# Salmo salar LOC106573538 (Uncharacterized protein LOC106573538)

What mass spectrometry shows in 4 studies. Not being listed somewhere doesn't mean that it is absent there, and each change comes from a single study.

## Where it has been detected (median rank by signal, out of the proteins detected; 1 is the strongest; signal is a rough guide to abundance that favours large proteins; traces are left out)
- blood serum | #76 of 440 (1 study)
- blood plasma | #71 of 370 (1 study)
- pituitary gland | #1300 of 9400 (1 study)
- skin mucus | #510 of 860 (1 study)
- telencephalon | #3700 of 9700 (1 study)
- medulla oblongata | #4100 of 9100 (1 study)
- optic tectum | #4300 of 9400 (1 study)
- cerebellum | #4500 of 9300 (1 study)